## Small molecules identified in human blood plasma from healthy donors by reverse-phase LC-MS/MS

Blood plasma from healthy participants in a cohort studying HIV and depression was profiled by untargeted liquid chromatography on a C18 reverse-phase column with tandem mass spectrometry in positive ion mode. The samples were also used to test a protocol for low-biomass material. Compounds were named by matching their fragment spectra to reference libraries, so only a small part of what plasma contains is captured.

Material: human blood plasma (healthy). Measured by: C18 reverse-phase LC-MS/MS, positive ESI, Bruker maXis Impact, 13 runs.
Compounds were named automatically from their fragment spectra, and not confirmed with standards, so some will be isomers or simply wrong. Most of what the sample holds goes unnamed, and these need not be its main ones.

- Tryptophan | seen in 13 of 13 runs
- Tyrosine | seen in 13 of 13 runs
- Uric acid | seen in 11 of 13 runs
- Glycerophosphocholine | seen in 4 of 13 runs
- Kynurenine | seen in 3 of 13 runs
- Glycocholic acid | seen in 2 of 13 runs
- Glycodeoxycholic acid | seen in 2 of 13 runs

Tryptophan and its breakdown product kynurenine appear together with tyrosine and uric acid, all routine circulating metabolites. The glycine-conjugated bile acids glycocholic and glycodeoxycholic acid reach the blood from the gut after biliary secretion and reabsorption.